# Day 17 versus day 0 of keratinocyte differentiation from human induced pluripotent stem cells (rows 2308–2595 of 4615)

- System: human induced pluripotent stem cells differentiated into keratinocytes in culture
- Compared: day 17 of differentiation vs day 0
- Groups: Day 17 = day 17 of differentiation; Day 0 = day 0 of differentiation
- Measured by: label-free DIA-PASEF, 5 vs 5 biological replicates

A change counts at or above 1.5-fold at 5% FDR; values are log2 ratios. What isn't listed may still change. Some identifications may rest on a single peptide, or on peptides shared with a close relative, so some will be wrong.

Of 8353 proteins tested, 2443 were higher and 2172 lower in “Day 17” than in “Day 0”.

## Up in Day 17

| gene name | protein name | log2 ratio | consistent replicates | q |
| --- | --- | --- | --- | --- |
| ANKRD54 | Ankyrin repeat domain-containing protein 54 | +1.3 | 5/5 | 0.0009 |
| DCTN3 | Dynactin subunit 3 | +1.3 | 5/5 | 0.003 |
| RAP2B | Ras-related protein Rap-2b | +1.3 | 5/5 | 4e-06 |
| DNASE2 | Deoxyribonuclease-2-alpha | +1.3 | 5/5 | 3e-05 |
| SCO2 | Protein SCO2 homolog, mitochondrial | +1.3 | 5/5 | 0.0001 |
| PUDP | Pseudouridine-5'-phosphatase | +1.3 | 5/5 | 1e-05 |
| FN3K | Fructosamine-3-kinase | +1.3 | 5/5 | 2e-06 |
| CNDP2 | Cytosolic non-specific dipeptidase | +1.3 | 5/5 | 4e-06 |
| ADARB1 | Double-stranded RNA-specific editase 1 | +1.3 | 5/5 | 9e-05 |
| PLBD2 | Putative phospholipase B-like 2 | +1.2 | 5/5 | 4e-06 |
| SUMF2 | Inactive C-alpha-formylglycine-generating enzyme 2 | +1.2 | 5/5 | 1e-05 |
| RNF139 | E3 ubiquitin-protein ligase RNF139 | +1.2 | 3/3 | 0.008 |
| MAPK3 | Mitogen-activated protein kinase 3 | +1.2 | 5/5 | 1e-06 |
| AIG1 | Androgen-induced gene 1 protein | +1.2 | 5/5 | 0.001 |
| CTSL | Procathepsin L | +1.2 | 5/5 | 5e-05 |
| TEX2 | Testis-expressed protein 2 | +1.2 | 5/5 | 0.0002 |
| RTN4 | Reticulon-4 | +1.2 | 5/5 | 4e-06 |
| FAM177A1 | Protein FAM177A1 | +1.2 | 5/5 | 8e-05 |
| PALM2AKAP2 | PALM2-AKAP2 fusion protein | +1.2 | 5/5 | 2e-06 |
| ARHGAP8 | Rho GTPase-activating protein 8 | +1.2 | 5/5 | 3e-05 |
| RHBDD2 | Rhomboid domain-containing protein 2 | +1.2 | 5/5 | 0.0002 |
| CD109 | CD109 antigen | +1.2 | 5/5 | 6e-05 |
| PGM1 | Phosphoglucomutase-1 | +1.2 | 5/5 | 7e-06 |
| UAP1L1 | UDP-N-acetylhexosamine pyrophosphorylase-like protein 1 | +1.2 | 2/2 | 0.01 |
| BPNT1 | 3'(2'),5'-bisphosphate nucleotidase 1 | +1.2 | 5/5 | 2e-06 |
| PEG10 | Retrotransposon-derived protein PEG10 | +1.2 | 5/5 | 5e-06 |
| GOLGA4 | Golgin subfamily A member 4 | +1.2 | 5/5 | 4e-06 |
| RNF14 | E3 ubiquitin-protein ligase RNF14 | +1.2 | 5/5 | 3e-05 |
| ACYP1 | Acylphosphatase-1 | +1.2 | 5/5 | 4e-06 |
| PIGX | GPI alpha-1,4-mannosyltransferase I, stabilizing subunit | +1.2 | 5/5 | 7e-05 |
| ELF1 | ETS-related transcription factor Elf-1 | +1.2 | 5/5 | 0.001 |
| TFG | Protein TFG | +1.2 | 5/5 | 2e-05 |
| ABCD3 | ATP-binding cassette sub-family D member 3 | +1.2 | 5/5 | 3e-06 |
| AMPD3 | AMP deaminase 3 | +1.2 | 5/5 | 0.001 |
| STAM2 | Signal transducing adapter molecule 2 | +1.2 | 4/4 | 5e-05 |
| AP1M1 | AP-1 complex subunit mu-1 | +1.2 | 5/5 | 2e-06 |
| NUDT8 | Mitochondrial coenzyme A diphosphatase NUDT8 | +1.2 | 5/5 | 4e-05 |
| ARPC3 | Actin-related protein 2/3 complex subunit 3 | +1.2 | 5/5 | 6e-06 |
| ITCH | E3 ubiquitin-protein ligase Itchy homolog | +1.2 | 5/5 | 3e-06 |
| GOLT1B | Vesicle transport protein GOT1B | +1.2 | 5/5 | 0.0001 |
| PKN2 | Serine/threonine-protein kinase N2 | +1.2 | 5/5 | 1e-06 |
| PBXIP1 | Pre-B-cell leukemia transcription factor-interacting protein 1 | +1.2 | 5/5 | 2e-05 |
| SLC26A2 | Sulfate transporter | +1.2 | 5/5 | 9e-05 |
| VWA5A | von Willebrand factor A domain-containing protein 5A | +1.2 | 5/5 | 8e-06 |
| FAM91A1 | Protein FAM91A1 | +1.2 | 5/5 | 7e-06 |
| CYTH3 | Cytohesin-3 | +1.2 | 3/3 | 0.0004 |
| MOGS | Mannosyl-oligosaccharide glucosidase | +1.2 | 5/5 | 2e-06 |
| CD47 | Leukocyte surface antigen CD47 | +1.2 | 4/4 | 0.0001 |
| NT5C2 | Cytosolic purine 5'-nucleotidase | +1.2 | 5/5 | 2e-06 |
| FNDC3B | Fibronectin type III domain-containing protein 3B | +1.2 | 5/5 | 4e-06 |
| SLC27A1 | Long-chain fatty acid transport protein 1 | +1.2 | 5/5 | 7e-05 |
| DNAJB1 | DnaJ homolog subfamily B member 1 | +1.2 | 5/5 | 7e-06 |
| NRM | Nurim | +1.2 | 5/5 | 2e-05 |
| LAMTOR4 | Ragulator complex protein LAMTOR4 | +1.2 | 5/5 | 5e-05 |
| TRIM4 | E3 ubiquitin-protein ligase TRIM4 | +1.2 | 5/5 | 8e-05 |
| SEC16A | Protein transport protein Sec16A | +1.2 | 5/5 | 5e-06 |
| PCYT1A | Choline-phosphate cytidylyltransferase A | +1.2 | 5/5 | 7e-06 |
| CDIPT | CDP-diacylglycerol--inositol 3-phosphatidyltransferase | +1.2 | 5/5 | 9e-06 |
| TMEM132A | Transmembrane protein 132A | +1.2 | 5/5 | 0.0005 |
| CTNNA1 | Catenin alpha-1 | +1.2 | 5/5 | 2e-06 |
| OSCP1 | Protein OSCP1 | +1.2 | 5/5 | 0.0002 |
| SEL1L | Protein sel-1 homolog 1 | +1.2 | 5/5 | 1e-05 |
| AMACR | Alpha-methylacyl-CoA racemase | +1.2 | 5/5 | 8e-05 |
| CLCN5 | H(+)/Cl(-) exchange transporter 5 | +1.2 | 5/5 | 0.0004 |
| ITGB1 | Integrin beta-1 | +1.2 | 5/5 | 3e-06 |
| TMED4 | Transmembrane emp24 domain-containing protein 4 | +1.2 | 5/5 | 1e-06 |
| PDLIM5 | PDZ and LIM domain protein 5 | +1.2 | 5/5 | 2e-05 |
| RAB6B | Ras-related protein Rab-6B | +1.2 | 4/4 | 0.004 |
| SEC24D | Protein transport protein Sec24D | +1.2 | 5/5 | 2e-06 |
| CTDSPL | CTD small phosphatase-like protein | +1.2 | 5/5 | 8e-05 |
| CTSD | Cathepsin D | +1.2 | 5/5 | 4e-05 |
| ANKRD13A | Ankyrin repeat domain-containing protein 13A | +1.2 | 5/5 | 4e-05 |
| ERRFI1 | ERBB receptor feedback inhibitor 1 | +1.2 | 3/3 | 0.003 |
| AGRN | Agrin | +1.2 | 5/5 | 7e-06 |
| ERP44 | Endoplasmic reticulum resident protein 44 | +1.2 | 5/5 | 2e-06 |
| MAP7D1 | MAP7 domain-containing protein 1 | +1.2 | 5/5 | 7e-06 |
| TMCC1 | Transmembrane and coiled-coil domains protein 1 | +1.2 | 5/5 | 2e-05 |
| NIT1 | Deaminated glutathione amidase | +1.2 | 5/5 | 3e-06 |
| TMED9 | Transmembrane emp24 domain-containing protein 9 | +1.2 | 5/5 | 3e-06 |
| RBMS2 | RNA-binding motif, single-stranded-interacting protein 2 | +1.2 | 5/5 | 0.0003 |
| DEF6 | Differentially expressed in FDCP 6 homolog | +1.2 | 5/5 | 0.0005 |
| BORCS5 | BLOC-1-related complex subunit 5 | +1.2 | 5/5 | 0.0001 |
| RELB | Transcription factor RelB | +1.2 | 5/5 | 0.0002 |
| PIP4K2C | Phosphatidylinositol 5-phosphate 4-kinase type-2 gamma | +1.2 | 5/5 | 1e-06 |
| SPATS2L | SPATS2-like protein | +1.2 | 5/5 | 2e-05 |
| RABAC1 | Prenylated Rab acceptor protein 1 | +1.2 | 4/4 | 0.002 |
| BRI3 | Membrane protein BRI3 | +1.2 | 5/5 | 0.002 |
| CHMP4C | Charged multivesicular body protein 4c | +1.2 | 5/5 | 0.0003 |
| PRSS8 | Prostasin | +1.2 | 5/5 | 0.0003 |
| KDELR2 | ER lumen protein-retaining receptor 2 | +1.2 | 5/5 | 0.0002 |
| NAT1 | Arylamine N-acetyltransferase 1 | +1.2 | 5/5 | 0.002 |
| AKT1 | RAC-alpha serine/threonine-protein kinase | +1.2 | 5/5 | 1e-05 |
| P4HA1 | Prolyl 4-hydroxylase subunit alpha-1 | +1.2 | 5/5 | 4e-06 |
| TMEM167A | Protein kish-A | +1.2 | 5/5 | 2e-05 |
| SRC | Proto-oncogene tyrosine-protein kinase Src | +1.2 | 5/5 | 2e-06 |
| TBC1D10B | TBC1 domain family member 10B | +1.2 | 5/5 | 1e-05 |
| PTPN6 | Tyrosine-protein phosphatase non-receptor type 6 | +1.2 | 5/5 | 3e-06 |
| SORBS3 | Vinexin | +1.2 | 5/5 | 2e-05 |
| PPP6R2 | Serine/threonine-protein phosphatase 6 regulatory subunit 2 | +1.2 | 5/5 | 9e-06 |
| SUN1 | SUN domain-containing protein 1 | +1.2 | 5/5 | 1e-05 |
| SEC22B | Vesicle-trafficking protein SEC22b | +1.2 | 5/5 | 3e-06 |
| RAB1C | Putative Ras-related protein Rab-1C | +1.2 | 3/3 | 0.003 |
| ELMO3 | Engulfment and cell motility protein 3 | +1.2 | 5/5 | 8e-05 |
| PIGS | GPI-anchor transamidase component PIGS | +1.2 | 5/5 | 3e-05 |
| CTNND1 | Catenin delta-1 | +1.2 | 5/5 | 4e-06 |
| FIGNL2 | Fidgetin-like protein 2 | +1.2 | 4/4 | 0.003 |
| HSD17B11 | Estradiol 17-beta-dehydrogenase 11 | +1.2 | 5/5 | 0.0001 |
| STK16 | Serine/threonine-protein kinase 16 | +1.2 | 5/5 | 0.0001 |
| IARS2 | Isoleucine--tRNA ligase, mitochondrial | +1.2 | 5/5 | 2e-06 |
| FNDC3A | Fibronectin type-III domain-containing protein 3A | +1.2 | 5/5 | 3e-06 |
| BLVRB | Flavin reductase (NADPH) | +1.2 | 5/5 | 3e-05 |
| ACOT9 | Acyl-coenzyme A thioesterase 9, mitochondrial | +1.2 | 5/5 | 1e-05 |
| C5orf24 | UPF0461 protein C5orf24 | +1.2 | 5/5 | 0.0002 |
| TMED5 | Transmembrane emp24 domain-containing protein 5 | +1.2 | 5/5 | 0.0001 |
| DCUN1D1 | DCN1-like protein 1 | +1.2 | 5/5 | 1e-05 |
| TBL2 | Transducin beta-like protein 2 | +1.2 | 5/5 | 3e-06 |
| TOR1AIP1 | Torsin-1A-interacting protein 1 | +1.2 | 5/5 | 2e-06 |
| SEC13 | Protein SEC13 homolog | +1.2 | 5/5 | 6e-06 |
| SIK2 | Serine/threonine-protein kinase SIK2 | +1.2 | 5/5 | 0.0006 |
| RETREG3 | Reticulophagy regulator 3 | +1.2 | 5/5 | 2e-05 |
| GOLIM4 | Golgi integral membrane protein 4 | +1.2 | 5/5 | 1e-05 |
| NPTN | Neuroplastin | +1.2 | 5/5 | 0.0005 |
| WDR37 | WD repeat-containing protein 37 | +1.2 | 5/5 | 6e-05 |
| CTNND2 | Catenin delta-2 | +1.2 | 5/5 | 8e-05 |
| GSTO1 | Glutathione S-transferase omega-1 | +1.2 | 5/5 | 7e-06 |
| LMF1 | Lipase maturation factor 1 | +1.2 | 5/5 | 0.0006 |
| TMOD3 | Tropomodulin-3 | +1.2 | 5/5 | 9e-06 |
| PTGR2 | Prostaglandin reductase 2 | +1.2 | 5/5 | 0.0001 |
| PDXK | Pyridoxal kinase | +1.2 | 5/5 | 5e-06 |
| NBPF5P | Putative NBPF family member NBPF5 | +1.2 | 2/2 | 0.008 |
| EDEM3 | ER degradation-enhancing alpha-mannosidase-like protein 3 | +1.2 | 5/5 | 7e-05 |
| PRAG1 | Inactive tyrosine-protein kinase PRAG1 | +1.2 | 5/5 | 2e-05 |
| ACAD9 | Complex I assembly factor ACAD9, mitochondrial | +1.2 | 5/5 | 6e-06 |
| SLC25A20 | Mitochondrial carnitine/acylcarnitine carrier protein | +1.2 | 5/5 | 7e-05 |
| ATP6V0A1 | V-type proton ATPase 116 kDa subunit a 1 | +1.2 | 5/5 | 6e-06 |
| RBBP9 | Serine hydrolase RBBP9 | +1.2 | 5/5 | 0.0002 |
| MECR | Enoyl-[acyl-carrier-protein] reductase, mitochondrial | +1.2 | 5/5 | 2e-05 |
| ERLEC1 | Endoplasmic reticulum lectin 1 | +1.2 | 5/5 | 0.0001 |
| CTNNB1 | Catenin beta-1 | +1.2 | 5/5 | 2e-06 |
| PSME2 | Proteasome activator complex subunit 2 | +1.2 | 5/5 | 2e-06 |
| KIFAP3 | Kinesin-associated protein 3 | +1.2 | 5/5 | 0.0002 |
| MOSPD2 | Motile sperm domain-containing protein 2 | +1.1 | 5/5 | 8e-06 |
| SIRT3 | NAD-dependent protein deacetylase sirtuin-3, mitochondrial | +1.1 | 5/5 | 2e-05 |
| VPS13C | Intermembrane lipid transfer protein VPS13C | +1.1 | 5/5 | 2e-05 |

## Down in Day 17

| gene | protein | log2 ratio | consistent replicates | q |
| --- | --- | --- | --- | --- |
| CNKSR2 | Connector enhancer of kinase suppressor of ras 2 | -1.1 | 2/2 | 0.009 |
| ZC3H10 | Zinc finger CCCH domain-containing protein 10 | -1.1 | 2/2 | 0.02 |
| ZCCHC8 | Zinc finger CCHC domain-containing protein 8 | -1.1 | 5/5 | 5e-06 |
| ZNF66 | Zinc finger protein 66 | -1.1 | 5/5 | 0.0002 |
| PHF3 | PHD finger protein 3 | -1.1 | 5/5 | 9e-06 |
| KLHDC3 | Kelch domain-containing protein 3 | -1.1 | 5/5 | 0.001 |
| UBN2 | Ubinuclein-2 | -1.1 | 5/5 | 0.0006 |
| GTPBP1 | GTP-binding protein 1 | -1.1 | 5/5 | 2e-05 |
| CWF19L2 | CWF19-like protein 2 | -1.1 | 5/5 | 3e-05 |
| DDX55 | ATP-dependent RNA helicase DDX55 | -1.1 | 5/5 | 7e-05 |
| KIF14 | Kinesin-like protein KIF14 | -1.1 | 5/5 | 5e-05 |
| TCEA2 | Transcription elongation factor A protein 2 | -1.1 | 4/4 | 0.009 |
| G3BP2 | Ras GTPase-activating protein-binding protein 2 | -1.1 | 5/5 | 7e-06 |
| NUP50 | Nuclear pore complex protein Nup50 | -1.1 | 5/5 | 6e-06 |
| HAUS6 | HAUS augmin-like complex subunit 6 | -1.1 | 5/5 | 2e-05 |
| HSP90AB1 | Heat shock protein HSP 90-beta | -1.1 | 5/5 | 6e-06 |
| SRFBP1 | Serum response factor-binding protein 1 | -1.1 | 5/5 | 5e-05 |
| EXOSC10 | Exosome complex component 10 | -1.1 | 5/5 | 4e-06 |
| WRAP53 | Telomerase Cajal body protein 1 | -1.1 | 5/5 | 3e-05 |
| ACAD11 | Acyl-CoA dehydrogenase family member 11 | -1.1 | 5/5 | 0.0005 |
| LDHD | Probable D-lactate dehydrogenase, mitochondrial | -1.1 | 5/5 | 0.001 |
| POM121C | Nuclear envelope pore membrane protein POM 121C | -1.1 | 5/5 | 4e-05 |
| AP1S2 | AP-1 complex subunit sigma-2 | -1.1 | 5/5 | 0.0005 |
| CEP135 | Centrosomal protein of 135 kDa | -1.1 | 5/5 | 0.0006 |
| FIGNL1 | Fidgetin-like protein 1 | -1.1 | 4/4 | 0.01 |
| AKAP6 | A-kinase anchor protein 6 | -1.1 | 5/5 | 0.0007 |
| HSP90AB4P | Putative heat shock protein HSP 90-beta 4 | -1.1 | 5/5 | 0.004 |
| MSI1 | RNA-binding protein Musashi homolog 1 | -1.1 | 5/5 | 6e-05 |
| ZWINT | Outer kinetochore KNL1 complex subunit ZWINT | -1.1 | 5/5 | 0.001 |
| CTH | Cystathionine gamma-lyase | -1.1 | 5/5 | 0.002 |
| EXOG | Nuclease EXOG, mitochondrial | -1.1 | 5/5 | 2e-05 |
| EBNA1BP2 | Probable rRNA-processing protein EBP2 | -1.1 | 5/5 | 2e-05 |
| SUGT1 | Protein SGT1 homolog | -1.1 | 5/5 | 8e-06 |
| RGPD5 | RANBP2-like and GRIP domain-containing protein 5/6 | -1.1 | 5/5 | 0.0001 |
| POLE2 | DNA polymerase epsilon subunit 2 | -1.1 | 5/5 | 0.0004 |
| NFRKB | Nuclear factor related to kappa-B-binding protein | -1.1 | 5/5 | 0.0003 |
| HSPA14 | Heat shock 70 kDa protein 14 | -1.1 | 5/5 | 4e-05 |
| RPP38 | Ribonuclease P protein subunit p38 | -1.1 | 5/5 | 0.0002 |
| MCAM | Cell surface glycoprotein MUC18 | -1.1 | 5/5 | 7e-05 |
| MTERF3 | Transcription termination factor 3, mitochondrial | -1.1 | 5/5 | 0.0009 |
| DPYSL3 | Dihydropyrimidinase-related protein 3 | -1.1 | 5/5 | 9e-06 |
| ASF1A | Histone chaperone ASF1A | -1.1 | 5/5 | 0.0003 |
| OFD1 | Centriole and centriolar satellite protein OFD1 | -1.1 | 5/5 | 0.0002 |
| MLH1 | DNA mismatch repair protein Mlh1 | -1.1 | 5/5 | 6e-06 |
| EIF2S3B | Eukaryotic translation initiation factor 2 subunit 3B | -1.1 | 5/5 | 7e-05 |
| FKBP1B | Peptidyl-prolyl cis-trans isomerase FKBP1B | -1.1 | 3/3 | 0.03 |
| POLR2L | DNA-directed RNA polymerases I, II, and III subunit RPABC5 | -1.1 | 5/5 | 0.01 |
| ALDOC | Fructose-bisphosphate aldolase C | -1.1 | 5/5 | 6e-05 |
| IVNS1ABP | Influenza virus NS1A-binding protein | -1.1 | 5/5 | 0.0003 |
| MAPK6 | Mitogen-activated protein kinase 6 | -1.1 | 4/5 | 0.009 |
| RNASEH2B | Ribonuclease H2 subunit B | -1.1 | 5/5 | 2e-05 |
| TOP3A | DNA topoisomerase 3-alpha | -1.1 | 5/5 | 5e-05 |
| RNGTT | mRNA-capping enzyme | -1.1 | 5/5 | 7e-05 |
| PDK1 | [Pyruvate dehydrogenase (acetyl-transferring)] kinase isozyme 1, mitochondrial | -1.1 | 5/5 | 0.0002 |
| ZNF326 | DBIRD complex subunit ZNF326 | -1.1 | 5/5 | 3e-06 |
| JMY | Junction-mediating and -regulatory protein | -1.1 | 4/4 | 0.0005 |
| ANK1 | Ankyrin-1 | -1.1 | 4/4 | 0.0007 |
| SDE2 | Splicing regulator SDE2 | -1.1 | 5/5 | 0.0001 |
| CHD8 | Chromodomain-helicase-DNA-binding protein 8 | -1.1 | 5/5 | 1e-05 |
| HYPK | Huntingtin-interacting protein K | -1.1 | 5/5 | 0.003 |
| TYW1 | S-adenosyl-L-methionine-dependent tRNA 4-demethylwyosine synthase TYW1 | -1.1 | 5/5 | 0.0002 |
| ZNF286B | Putative zinc finger protein 286B | -1.1 | 2/2 | 0.05 |
| MAGI1 | Membrane-associated guanylate kinase, WW and PDZ domain-containing protein 1 | -1.1 | 5/5 | 8e-06 |
| ATR | Serine/threonine-protein kinase ATR | -1.1 | 5/5 | 5e-06 |
| MGA | MAX gene-associated protein | -1.0 | 5/5 | 4e-05 |
| AMBRA1 | Activating molecule in BECN1-regulated autophagy protein 1 | -1.0 | 5/5 | 0.0001 |
| TCN2 | Transcobalamin-2 | -1.0 | 5/5 | 0.004 |
| EIF2AK4 | eIF-2-alpha kinase GCN2 | -1.0 | 5/5 | 5e-06 |
| ESS2 | Splicing factor ESS-2 homolog | -1.0 | 5/5 | 0.0002 |
| TAF7 | Transcription initiation factor TFIID subunit 7 | -1.0 | 5/5 | 2e-05 |
| PHF23 | PHD finger protein 23 | -1.0 | 5/5 | 7e-05 |
| PPM1G | Protein phosphatase 1G | -1.0 | 5/5 | 2e-05 |
| DCTPP1 | dCTP pyrophosphatase 1 | -1.0 | 5/5 | 0.0003 |
| RPS19BP1 | Active regulator of SIRT1 | -1.0 | 4/4 | 0.005 |
| FBXO28 | F-box only protein 28 | -1.0 | 5/5 | 0.0001 |
| STYX | Serine/threonine/tyrosine-interacting protein | -1.0 | 5/5 | 0.0009 |
| RPS25 | Small ribosomal subunit protein eS25 | -1.0 | 5/5 | 4e-05 |
| YTHDC2 | 3'-5' RNA helicase YTHDC2 | -1.0 | 5/5 | 7e-06 |
| UBA52 | Ubiquitin-ribosomal protein eL40 fusion protein | -1.0 | 5/5 | 0.0004 |
| HDAC2 | Histone deacetylase 2 | -1.0 | 5/5 | 1e-06 |
| ARL2 | ADP-ribosylation factor-like protein 2 | -1.0 | 5/5 | 7e-05 |
| ZNF428 | Zinc finger protein 428 | -1.0 | 5/5 | 6e-05 |
| ZNF691 | Zinc finger protein 691 | -1.0 | 5/5 | 9e-05 |
| RNASEH2C | Ribonuclease H2 subunit C | -1.0 | 5/5 | 0.0001 |
| CXADR | Coxsackievirus and adenovirus receptor | -1.0 | 5/5 | 0.0001 |
| TLE1 | Transducin-like enhancer protein 1 | -1.0 | 5/5 | 2e-05 |
| NSMCE2 | E3 SUMO-protein ligase NSE2 | -1.0 | 5/5 | 0.001 |
| METTL25 | Probable methyltransferase-like protein 25 | -1.0 | 5/5 | 8e-05 |
| MRGBP | MRG/MORF4L-binding protein | -1.0 | 5/5 | 4e-05 |
| ITM2C | Integral membrane protein 2C | -1.0 | 5/5 | 0.0003 |
| RIPK3 | Receptor-interacting serine/threonine-protein kinase 3 | -1.0 | 4/4 | 0.0003 |
| CABIN1 | Calcineurin-binding protein cabin-1 | -1.0 | 5/5 | 7e-05 |
| SEZ6L2 | Seizure 6-like protein 2 | -1.0 | 4/4 | 0.005 |
| HSPH1 | Heat shock protein 105 kDa | -1.0 | 5/5 | 2e-05 |
| PAM16 | Mitochondrial import inner membrane translocase subunit TIM16 | -1.0 | 5/5 | 8e-05 |
| ISG20L2 | Interferon-stimulated 20 kDa exonuclease-like 2 | -1.0 | 5/5 | 7e-05 |
| DDX28 | Probable ATP-dependent RNA helicase DDX28 | -1.0 | 5/5 | 2e-05 |
| QTRT2 | Queuine tRNA-ribosyltransferase accessory subunit 2 | -1.0 | 5/5 | 2e-05 |
| EEF2KMT | Protein-lysine N-methyltransferase EEF2KMT | -1.0 | 4/4 | 0.01 |
| INPP5B | Type II inositol 1,4,5-trisphosphate 5-phosphatase | -1.0 | 5/5 | 1e-05 |
| GTF3C5 | General transcription factor 3C polypeptide 5 | -1.0 | 5/5 | 6e-06 |
| ZNF444 | Zinc finger protein 444 | -1.0 | 3/3 | 0.01 |
| RANBP1 | Ran-specific GTPase-activating protein | -1.0 | 5/5 | 1e-05 |
| ARHGEF37 | Rho guanine nucleotide exchange factor 37 | -1.0 | 5/5 | 0.0005 |
| SRRM2 | Serine/arginine repetitive matrix protein 2 | -1.0 | 5/5 | 2e-06 |
| ATAD2 | ATPase family AAA domain-containing protein 2 | -1.0 | 5/5 | 0.0001 |
| ZNF16 | Zinc finger protein 16 | -1.0 | 5/5 | 0.0002 |
| ANAPC7 | Anaphase-promoting complex subunit 7 | -1.0 | 5/5 | 1e-05 |
| TUBE1 | Tubulin epsilon chain | -1.0 | 4/4 | 0.002 |
| CCNL2 | Cyclin-L2 | -1.0 | 5/5 | 2e-05 |
| EP400 | E1A-binding protein p400 | -1.0 | 5/5 | 1e-05 |
| TRIM37 | E3 ubiquitin-protein ligase TRIM37 | -1.0 | 4/4 | 0.01 |
| TMEM97 | Sigma intracellular receptor 2 | -1.0 | 5/5 | 2e-05 |
| LLPH | Protein LLP homolog | -1.0 | 5/5 | 1e-05 |
| PLEKHA5 | Pleckstrin homology domain-containing family A member 5 | -1.0 | 5/5 | 5e-06 |
| ARID2 | AT-rich interactive domain-containing protein 2 | -1.0 | 5/5 | 1e-05 |
| NHEJ1 | Non-homologous end-joining factor 1 | -1.0 | 5/5 | 0.004 |
| C1QBP | Complement component 1 Q subcomponent-binding protein, mitochondrial | -1.0 | 5/5 | 0.0002 |
| MTF2 | Metal-response element-binding transcription factor 2 | -1.0 | 5/5 | 0.0002 |
| GON4L | GON-4-like protein | -1.0 | 5/5 | 0.0003 |
| THUMPD3 | tRNA (guanine(6)-N(2))-methyltransferase THUMP3 | -1.0 | 5/5 | 1e-05 |
| FAM234B | Protein FAM234B | -1.0 | 4/4 | 0.001 |
| CROCC | Rootletin | -1.0 | 5/5 | 1e-05 |
| KANSL3 | KAT8 regulatory NSL complex subunit 3 | -1.0 | 5/5 | 0.001 |
| SPINDOC | Spindlin interactor and repressor of chromatin-binding protein | -1.0 | 4/4 | 0.0008 |
| ANKZF1 | tRNA endonuclease ANKZF1 | -1.0 | 5/5 | 6e-06 |
| SETX | Probable helicase senataxin | -1.0 | 5/5 | 0.0002 |
| ZNF595 | Zinc finger protein 595 | -1.0 | 3/3 | 0.01 |
| SMTNL2 | Smoothelin-like protein 2 | -1.0 | 4/4 | 8e-05 |
| IPO11 | Importin-11 | -1.0 | 5/5 | 4e-06 |
| UTP3 | Something about silencing protein 10 | -1.0 | 5/5 | 0.0001 |
| CLU | Clusterin | -1.0 | 5/5 | 8e-05 |
| ZNF277 | Zinc finger protein 277 | -1.0 | 4/4 | 0.002 |
| C9orf78 | Splicing factor C9orf78 | -1.0 | 5/5 | 2e-05 |
| SET | Protein SET | -1.0 | 5/5 | 3e-06 |
| EXOSC1 | Exosome complex component CSL4 | -1.0 | 5/5 | 3e-05 |
| C8orf48 | Uncharacterized protein C8orf48 | -1.0 | 2/2 | 0.003 |
| EDF1 | Endothelial differentiation-related factor 1 | -1.0 | 5/5 | 2e-05 |
| HAT1 | Histone acetyltransferase type B catalytic subunit | -1.0 | 5/5 | 2e-05 |
| DUS1L | tRNA-dihydrouridine(16/17) synthase [NAD(P)(+)]-like | -1.0 | 5/5 | 4e-05 |
| HAUS4 | HAUS augmin-like complex subunit 4 | -1.0 | 5/5 | 4e-05 |
| EIF2A | Eukaryotic translation initiation factor 2A | -1.0 | 5/5 | 9e-06 |
| ZNF143 | Zinc finger protein 143 | -1.0 | 5/5 | 0.0005 |
| ATXN7L3 | Ataxin-7-like protein 3 | -1.0 | 5/5 | 0.002 |